## CPB2 (Carboxypeptidase B2) in Equus caballus

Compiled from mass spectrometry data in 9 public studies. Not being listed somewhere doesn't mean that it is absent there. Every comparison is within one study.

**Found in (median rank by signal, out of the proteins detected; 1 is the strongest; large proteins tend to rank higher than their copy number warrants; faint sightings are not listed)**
  blood plasma | rank 63 of 130 (1 study)
  synovial fluid | rank 220 of 420 (2 studies, 85 to 350)
  articular cartilage | rank 1000 of 3000 (1 study)
  right atrium | rank 1200 of 3900 (2 studies, 770 to 1600)
  deep digital flexor tendon | rank 1200 of 3900 (1 study)
  left atrium | rank 1100 of 3100 (3 studies, 790 to 1600)
  superficial digital flexor tendon | rank 1500 of 4600 (1 study)
  common digital extensor tendon | rank 1400 of 3800 (1 study)
  right ventricle | rank 1700 of 4600 (1 study)
  left ventricle | rank 1600 of 3600 (2 studies, 1000 to 2100)

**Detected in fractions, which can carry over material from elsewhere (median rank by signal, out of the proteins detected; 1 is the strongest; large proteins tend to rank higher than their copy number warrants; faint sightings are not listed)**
  blood plasma, depleted of abundant proteins | rank 75 of 930 (1 study)